== Pseudomonas aeruginosa PA3331, Cytochrome P450 [Q9HYR4] ==

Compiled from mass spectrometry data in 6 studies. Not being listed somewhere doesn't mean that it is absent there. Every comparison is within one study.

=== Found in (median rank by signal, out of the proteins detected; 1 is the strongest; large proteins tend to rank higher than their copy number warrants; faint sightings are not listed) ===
- cultured cells — #1000 of 3800 (5 studies, 470 to 1500)
- cultured cells (Pseudomonas aeruginosa with Pseudomonas phage WCHPA-P1) — #1800 of 3400 (1 study)

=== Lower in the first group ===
- oxaborole-resistant mutant 10 vs wild type, in Pseudomonas aeruginosa cultured in LB medium to early stationary phase: 2× (n=4)
- oxaborole-resistant mutant 11 vs wild type, in Pseudomonas aeruginosa cultured in LB medium to early stationary phase: 2.8× (n=4)